**LOC398563 protein (LOC398563), Xenopus laevis**

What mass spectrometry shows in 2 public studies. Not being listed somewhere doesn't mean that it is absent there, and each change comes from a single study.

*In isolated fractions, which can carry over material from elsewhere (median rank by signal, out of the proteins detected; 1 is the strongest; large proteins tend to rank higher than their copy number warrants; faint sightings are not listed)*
- egg extract, chromatin  rank 190 of 1100 (2 studies, 140 to 240)

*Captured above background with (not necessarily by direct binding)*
- antibody pull-downs from Xenopus laevis egg extract; SCAI-N antibody pull-down vs control IgG: 5.6× (n=4)
- antibody pull-downs from Xenopus laevis egg extract; SCAI-C antibody pull-down vs control IgG: 29× (n=4)